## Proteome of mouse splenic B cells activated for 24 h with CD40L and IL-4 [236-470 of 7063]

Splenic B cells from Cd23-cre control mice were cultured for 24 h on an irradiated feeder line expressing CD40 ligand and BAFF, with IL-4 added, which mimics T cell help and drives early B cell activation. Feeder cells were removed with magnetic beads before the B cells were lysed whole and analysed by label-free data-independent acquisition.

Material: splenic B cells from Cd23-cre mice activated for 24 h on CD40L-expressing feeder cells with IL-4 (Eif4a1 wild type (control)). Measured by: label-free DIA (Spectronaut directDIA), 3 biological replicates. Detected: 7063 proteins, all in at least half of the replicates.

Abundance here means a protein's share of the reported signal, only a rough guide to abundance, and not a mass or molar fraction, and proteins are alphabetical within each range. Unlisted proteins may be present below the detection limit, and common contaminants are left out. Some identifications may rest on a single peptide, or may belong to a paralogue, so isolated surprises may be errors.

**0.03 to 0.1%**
- Aars1
- Acin1
- Actn4
- Actr2
- Ahsa1
- Aldh2
- Anp32a
- Anp32b
- Anxa6
- Apex1
- Api5
- Arf5
- Arpc1b
- Arpc3
- Arpc4
- Atp5po
- Btf3
- Bzw1
- C1qbp
- Cand1
- Capg
- Caprin1
- Capza2
- Capzb
- Cdc42
- Chd4
- Clic1
- Copa
- Cox4i1
- Cs
- Cse1l
- Cycs
- Cyrib
- Dars1
- Ddb1
- Ddx1
- Ddx39b
- Dek
- Dkc1
- Dnmt1
- Dock10
- Dock2
- Eef1b
- Eif2s2
- Eif3c
- Eif3d
- Eif3e
- Eif3f
- Eif3g
- Eif3i
- Eif3l
- Eif4a3
- Eif4b
- Elavl1
- Esyt1
- Etf1
- Ezr
- Fau
- Fermt3
- Fh
- Fkbp4
- Fus
- Ganab
- Gart
- Gcn1
- Glud1
- Gpi
- Grwd1
- Gtpbp4
- H2-Aa
- H2-D1
- H2-K1
- H2az1/H2az2
- Hadha
- Hcls1
- Hdlbp
- Heatr1
- Hmgcs1
- Hnrnpa0
- Hnrnpab
- Hnrnpr
- Hp1bp3
- Hsph1
- Hyou1
- Iars1
- Idi1
- Il4i1
- Ilf3
- Inpp5d
- Ipo5
- Kars1
- Lars1
- Lbr
- Lmnb2
- Lrpprc
- Lta4h
- Mars1
- Mat2a
- Mcm2
- Mcm6
- Mcm7
- Mif
- Mocs3
- Ms4a1
- Mthfd1l
- Mvp
- Myl12b
- Myo1g
- Naca
- Nap1l1
- Nasp
- Nfkb2
- Nme1
- Nolc1
- Nop2
- Nop58
- Nsfl1c
- Nsun2
- Nudc
- Numa1
- P4hb
- Pabpc4
- Paics
- Park7
- Pcna
- Pdcd11
- Pdia6
- Pebp1
- Pfas
- Pgam1
- Pgd
- Phgdh
- Plcg2
- Ppib
- Ppid
- Ppp2r1a
- Prpf19
- Psma1
- Psma3
- Psma5
- Psma7
- Psmc2
- Psmd11
- Psmd2
- Psmd3
- Psme3
- Ptbp3
- Ptprc
- Pyhin1
- Rab7a
- Rac1
- Rac2
- Raly
- Ranbp1
- Rangap1
- Rap1b
- Rars1
- Raver1
- Rbbp4
- Rbm14
- Rbmx
- Rpl10
- Rpl18a
- Rpl21
- Rpl24
- Rpl30
- Rpl32
- Rpl34
- Rpl38
- Rpn1
- Rpn2
- Rps15
- Rps21
- Rps24
- Rps26
- Rps5
- Rsl1d1
- Ruvbl1
- Ruvbl2
- Sarnp
- Serpinb1a
- Sf3a1
- Sf3b2
- Sh3bgrl3
- Slc25a3
- Smarca5
- Snrpa
- Snrpa1
- Snrpd1
- Snrpd2
- Snrpd3
- Snrpn
- Snu13
- Snx2
- Snx5
- Sod1
- Sptan1
- Sptbn1
- Srm
- Srrm2
- Srsf2
- Ssb
- Ssrp1
- St13
- Sub1
- Supt16h
- Tagln2
- Tardbp
- Tcof1
- Thrap3
- Tpi1
- Tpr
- Tuba4a
- Tubb2a
- Tufm
- Txn
- U2af2
- Ube2l3
- Ube2n
- Uqcrc1
- Uqcrc2
- Vars2
- Vdac1
- Vdac2
- Wdfy4
- Wdr1
- Xpo1
- Ybx3
- Ywhaq

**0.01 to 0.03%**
- Gars1
- Hcfc1
- Pes1
- Prdx6
- Psma4
- Puf60